# CHLRE_03g170800v5 CR027 protein in Chlamydomonas reinhardtii

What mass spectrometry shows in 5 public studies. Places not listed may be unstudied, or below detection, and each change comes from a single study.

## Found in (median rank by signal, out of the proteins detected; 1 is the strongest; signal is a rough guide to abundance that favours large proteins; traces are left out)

* cultured cells	no. 1200 of 7100 (3 studies, 820 to 1600)

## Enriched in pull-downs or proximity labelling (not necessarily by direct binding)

* HA-tagged uS3 pull-down (chloramphenicol) vs wild-type untagged control pull-down [anti-HA pull-downs from Chlamydomonas reinhardtii cells]: quantified only in uS3 chloramphenicol (n=3)
* uL5c-HA pull-down vs untagged control, both after 15 min at 40 °C [anti-HA pull-downs of plastid ribosomes (uL5c-HA) from Chlamydomonas reinhardtii CC-1690 cells vs anti-HA pull-downs from Chlamydomonas reinhardtii CC-1690 cells without HA-tagged protein]: quantified only in L5-HA 15 min heat (n=3)